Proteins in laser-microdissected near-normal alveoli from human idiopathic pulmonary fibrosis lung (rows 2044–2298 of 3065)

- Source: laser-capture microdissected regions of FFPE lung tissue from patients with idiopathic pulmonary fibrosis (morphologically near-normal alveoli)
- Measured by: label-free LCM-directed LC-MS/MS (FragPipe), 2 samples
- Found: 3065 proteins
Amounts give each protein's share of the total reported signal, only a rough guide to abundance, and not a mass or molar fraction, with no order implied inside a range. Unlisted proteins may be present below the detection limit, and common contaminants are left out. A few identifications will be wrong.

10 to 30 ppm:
ATP-binding cassette sub-family F member 1 (ABCF1); sn-1-specific diacylglycerol lipase ABHD11 (ABHD11); Lysophosphatidylserine lipase ABHD12 (ABHD12); Actin-binding LIM protein 1 (ABLIM1); Malonate--CoA ligase ACSF3, mitochondrial (ACSF3); Acyl-CoA synthetase short-chain family member 3, mitochondrial (ACSS3); Actin-related protein 10 (ACTR10); Beta-adducin (ADD2); ADP-dependent glucokinase (ADPGK); Proteasomal ubiquitin receptor ADRM1 (ADRM1); Protein argonaute-2 (AGO2); Axin interactor, dorsalization-associated protein (AIDA); Aminoacyl tRNA synthase complex-interacting multifunctional protein 1 (AIMP1); Aminoacyl tRNA synthase complex-interacting multifunctional protein 2 (AIMP2); Dolichyl-phosphate beta-glucosyltransferase (ALG5); Polyunsaturated fatty acid 5-lipoxygenase (ALOX5); Ankyrin-2 (ANK2); Anoctamin-6 (ANO6); AP-1 complex subunit sigma-2 (AP1S2).
Apolipoprotein B receptor (APOBR); Rho GTPase-activating protein 18 (ARHGAP18); Rho GTPase-activating protein 45 (ARHGAP45); Rho guanine nucleotide exchange factor 6 (ARHGEF6); Armadillo repeat-containing protein 1 (ARMC1); ATPase family AAA domain-containing protein 3A (ATAD3A); Sodium/potassium-transporting ATPase subunit beta-3 (ATP1B3); V-type proton ATPase 116 kDa subunit a 1 (ATP6V0A1); V-type proton ATPase subunit D (ATP6V1D); Ataxin-2-like protein (ATXN2L); Large proline-rich protein BAG6 (BAG6); 2-oxoisovalerate dehydrogenase subunit alpha, mitochondrial (BCKDHA); BH3-interacting domain death agonist (BID); Bleomycin hydrolase (BLMH); eIF5-mimic protein 2 (BZW1); Complement component C7 (C7); Calcyclin-binding protein (CACYBP); Multifunctional protein CAD (CAD); Cysteine--tRNA ligase, cytoplasmic (CARS1).
Coiled-coil domain-containing protein 22 (CCDC22); Coiled-coil domain-containing protein 93 (CCDC93); CD109 antigen (CD109); Serine/threonine-protein kinase MRCK beta (CDC42BPB); Cyclin-dependent kinase 4 inhibitor C (CDKN2C); Chitotriosidase-1 (CHIT1); Charged multivesicular body protein 1b (CHMP1B); Carbohydrate sulfotransferase 14 (CHST14); CDGSH iron-sulfur domain-containing protein 1 (CISD1); CAP-Gly domain-containing linker protein 1 (CLIP1); Conserved oligomeric Golgi complex subunit 1 (COG1); Cartilage oligomeric matrix protein (COMP); Carnitine O-palmitoyltransferase 2, mitochondrial (CPT2); Ketimine reductase mu-crystallin (CRYM); Casein kinase II subunit beta (CSNK2B); Chondroitin sulfate proteoglycan 4 (CSPG4); Procathepsin L (CTSL); C-X-C motif chemokine 17 (CXCL17); DAZ-associated protein 1 (DAZAP1).
Lipoamide acyltransferase component of branched-chain alpha-keto acid dehydrogenase complex, mitochondrial (DBT); Nucleolar RNA helicase 2 (DDX21); D-glutamate cyclase, mitochondrial (DGLUCY); Dehydrogenase/reductase SDR family member 4 (DHRS4); Protein diaphanous homolog 2 (DIAPH2); DnaJ homolog subfamily C member 10 (DNAJC10); DnaJ homolog subfamily C member 13 (DNAJC13); Developmentally-regulated GTP-binding protein 1 (DRG1); Developmentally-regulated GTP-binding protein 2 (DRG2); Dystrobrevin alpha (DTNA); Cytoplasmic dynein 1 light intermediate chain 1 (DYNC1LI1); Enoyl-CoA delta isomerase 2 (ECI2); Proteasome adapter and scaffold protein ECM29 (ECPAS); Translation initiation factor eIF2B subunit beta (EIF2B2); Eukaryotic translation initiation factor 3 subunit M (EIF3M); Eukaryotic translation initiation factor 5B (EIF5B); ER membrane protein complex subunit 8 (EMC8); EMILIN-2 (EMILIN2); Endoglin (ENG).
Protein 4.2 (EPB42); FAS-associated factor 2 (FAF2); Protein FAM107B (FAM107B); FERM, ARHGEF and pleckstrin domain-containing protein 1 (FARP1); Filamin A-interacting protein 1-like (FILIP1L); Peptidyl-prolyl cis-trans isomerase FKBP4 (FKBP4); Fructosamine-3-kinase (FN3K); Glutamine amidotransferase-like class 1 domain-containing protein 1 (GATD1); Glutamate--cysteine ligase catalytic subunit (GCLC); Gamma-glutamylcyclotransferase (GGCT); Gamma-glutamyl hydrolase (GGH); Beta-galactosidase (GLB1); Golgin subfamily A member 3 (GOLGA3); Glycerol-3-phosphate dehydrogenase [NAD(+)], cytoplasmic (GPD1); Gephyrin (GPHN); GRIP1-associated protein 1 (GRIPAP1); Gasdermin-D (GSDMD); General transcription factor IIF subunit 1 (GTF2F1); Guanylate kinase (GUK1).
HLA class II histocompatibility antigen, DQ alpha 1 chain (HLA-DQA1); Non-histone chromosomal protein HMG-14 (HMGN1); Homer protein homolog 3 (HOMER3); Interferon-induced protein with tetratricopeptide repeats 3 (IFIT3); Immunoglobulin lambda variable 3-9 (IGLV3-9); Inverted formin-2 (INF2); Ras GTPase-activating-like protein IQGAP2 (IQGAP2); Integrin alpha-6 (ITGA6); Inositol 1,4,5-trisphosphate-gated calcium channel ITPR2 (ITPR2); Sickle tail protein homolog (KIAA1217); Kinesin-like protein KIF13B (KIF13B); Plasma kallikrein (KLKB1); Importin subunit alpha-4 (KPNA3); Endoribonuclease LACTB2 (LACTB2); Lymphocyte cytosolic protein 2 (LCP2); Lanosterol synthase (LSS); Lysophospholipase-like protein 1 (LYPLAL1); Protein mab-21-like 4 (MAB21L4); ADP-ribose glycohydrolase MACROD1 (MACROD1).
Microtubule-associated protein 1B (MAP1B); Dual specificity mitogen-activated protein kinase kinase 2 (MAP2K2); Methylcrotonoyl-CoA carboxylase subunit alpha, mitochondrial (MCCC1); Enoyl-[acyl-carrier-protein] reductase, mitochondrial (MECR); [F-actin]-monooxygenase MICAL1 (MICAL1); Misshapen-like kinase 1 (MINK1); Mitotic interactor and substrate of PLK1 (MISP); MOB kinase activator 1B (MOB1B); Double-strand break repair protein MRE11 (MRE11); Maestro heat-like repeat-containing protein family member 1 (MROH1); Diphosphomevalonate decarboxylase (MVD); MYG1 exonuclease (MYG1); N-acylethanolamine-hydrolyzing acid amidase (NAAA); Neurocalcin-delta (NCALD); Glycylpeptide N-tetradecanoyltransferase 1 (NMT1); Nuclear protein localization protein 4 homolog (NPLOC4); NAD(P)H dehydrogenase [quinone] 1 (NQO1); Nuclear receptor-binding protein (NRBP1); 5'(3')-deoxyribonucleotidase, cytosolic type (NT5C).
Nuclear pore complex protein Nup107 (NUP107); Nuclear pore complex protein Nup214 (NUP214); Nuclear pore complex protein Nup93 (NUP93); Occludin (OCLN); Alpha-1-acid glycoprotein 2 (ORM2); Prolyl 4-hydroxylase subunit alpha-1 (P4HA1); Bifunctional phosphoribosylaminoimidazole carboxylase/phosphoribosylaminoimidazole succinocarboxamide synthetase (PAICS); Protein mono-ADP-ribosyltransferase PARP4 (PARP4); Protein PBDC1 (PBDC1); Ethanolamine-phosphate cytidylyltransferase (PCYT2); Pyruvate dehydrogenase protein X component, mitochondrial (PDHX); Pyridoxal-dependent decarboxylase domain-containing protein 1 (PDXDC1); Prefoldin subunit 5 (PFDN5); Phosphatidylinositol 5-phosphate 4-kinase type-2 alpha (PIP4K2A); Phosphatidylinositol transfer protein alpha isoform (PITPNA); Serine/threonine-protein kinase N1 (PKN1); Phospholipase A-2-activating protein (PLAA); 1-phosphatidylinositol 4,5-bisphosphate phosphodiesterase gamma-2 (PLCG2); Plastin-1 (PLS1).
Plexin-B2 (PLXNB2); Podocan (PODN); DNA-directed RNA polymerase II subunit RPB2 (POLR2B); DNA-directed RNA polymerases I, II, and III subunit RPABC3 (POLR2H); Serum paraoxonase/arylesterase 1 (PON1); Serine/threonine-protein phosphatase PP1-gamma catalytic subunit (PPP1CC); Prolyl endopeptidase (PREP); Protein kinase C delta type (PRKCD); Protein arginine N-methyltransferase 5 (PRMT5); Ribose-phosphate pyrophosphokinase 2 (PRPS2); 26S proteasome non-ATPase regulatory subunit 8 (PSMD8); N-acetyltaurine hydrolase (PTER); Prostaglandin E synthase 2 (PTGES2); Focal adhesion kinase 1 (PTK2); Protein tyrosine phosphatase type IVA 2 (PTP4A2); Tyrosine-protein phosphatase non-receptor type 1 (PTPN1); Tyrosine-protein phosphatase non-receptor type 12 (PTPN12); Tyrosine-protein phosphatase non-receptor type 23 (PTPN23); Transcriptional regulator protein Pur-beta (PURB).
Queuosine 5'-phosphate N-glycosylase/hydrolase (QNG1); Ras-related protein Rab-22A (RAB22A); Rab GTPase-activating protein 1 (RABGAP1); Double-strand-break repair protein rad21 homolog (RAD21); Ran GTPase-activating protein 1 (RANGAP1); Rap1 GTPase-GDP dissociation stimulator 1 (RAP1GDS1); RNA binding motif protein, X-linked-like-1 (RBMXL1); RNA-binding protein with multiple splicing (RBPMS); Protein RCC2 (RCC2); Reticulocalbin-2 (RCN2); Retinol dehydrogenase 11 (RDH11); Regulator of cell cycle RGCC (RGCC); Ribulose-phosphate 3-epimerase (RPE); Regulation of nuclear pre-mRNA domain-containing protein 1B (RPRD1B); Ribonucleoside-diphosphate reductase subunit M2 B (RRM2B); Ribosome biogenesis regulatory protein homolog (RRS1); Protein S100-A12 (S100A12); Sorting and assembly machinery component 50 homolog (SAMM50); Secretory carrier-associated membrane protein 3 (SCAMP3).
Sec1 family domain-containing protein 1 (SCFD1); Protein scribble homolog (SCRIB); Secernin-2 (SCRN2); Syntenin-1 (SDCBP); Protein transport protein Sec23B (SEC23B); Protein transport protein Sec24D (SEC24D); Protein transport protein Sec61 subunit beta (SEC61B); Kallistatin (SERPINA4); Corticosteroid-binding globulin (SERPINA6); Pulmonary surfactant-associated protein D (SFTPD); SH3 domain-binding protein 1 (SH3BP1); SH3 domain-containing kinase-binding protein 1 (SH3KBP1); Superkiller complex protein 8 (SKIC8); Electrogenic aspartate/glutamate antiporter SLC25A13, mitochondrial (SLC25A13); Long-chain fatty acid transport protein 3 (SLC27A3); Sodium-dependent phosphate transport protein 2B (SLC34A2); Antileukoproteinase (SLPI); Stromal membrane-associated protein 2 (SMAP2); SWI/SNF-related matrix-associated actin-dependent regulator of chromatin subfamily A member 2 (SMARCA2).
Spermine synthase (SMS); Sorting nexin-4 (SNX4); Sorting nexin-9 (SNX9); Signal recognition particle subunit SRP54 (SRP54); Serine/arginine-rich splicing factor 10 (SRSF10); Serine/arginine-rich splicing factor 11 (SRSF11); Translocon-associated protein subunit gamma (SSR3); Stabilin-1 (STAB1); Signal transducing adapter molecule 1 (STAM); Signal transducer and activator of transcription 6 (STAT6); Serine/threonine-protein kinase 4 (STK4); Antigen peptide transporter 1 (TAP1); TBC1 domain family member 10B (TBC1D10B); F-box-like/WD repeat-containing protein TBL1XR1 (TBL1XR1); Transcription elongation factor A protein-like 3 (TCEAL3); Nucleolysin TIAR (TIAL1); TIP41-like protein (TIPRL); Talin-2 (TLN2); Torsin-1A-interacting protein 2 (TOR1AIP2).
Tripeptidyl-peptidase 2 (TPP2); Trafficking protein particle complex subunit 4 (TRAPPC4); Trafficking protein particle complex subunit 8 (TRAPPC8); Cdc42-interacting protein 4 (TRIP10); Tetratricopeptide repeat protein 38 (TTC38); U2 snRNP-associated SURP motif-containing protein (U2SURP); Uveal autoantigen with coiled-coil domains and ankyrin repeats (UACA); UBX domain-containing protein 6 (UBXN6); Ubiquitin carboxyl-terminal hydrolase isozyme L5 (UCHL5); Protein unc-13 homolog D (UNC13D); Protein unc-45 homolog A (UNC45A); Uridine phosphorylase 1 (UPP1); Ubiquitin carboxyl-terminal hydrolase 7 (USP7); Vacuolar protein sorting-associated protein 16 homolog (VPS16); Vacuolar protein sorting-associated protein 45 (VPS45); Vacuolar protein sorting-associated protein 4A (VPS4A); Vesicle transport through interaction with t-SNAREs homolog 1B (VTI1B); Putative WAS protein family homolog 3 (WASH3P); WD repeat-containing protein 18 (WDR18).
WD repeat-containing protein 37 (WDR37); Serine/threonine-protein kinase WNK1 (WNK1); Exportin-7 (XPO7); Y-box-binding protein 3 (YBX3); YTH domain-containing family protein 2 (YTHDF2); Zinc finger CCCH-type antiviral protein 1 (ZC3HAV1); CAAX prenyl protease 1 homolog (ZMPSTE24); Zinc finger protein 512 (ZNF512).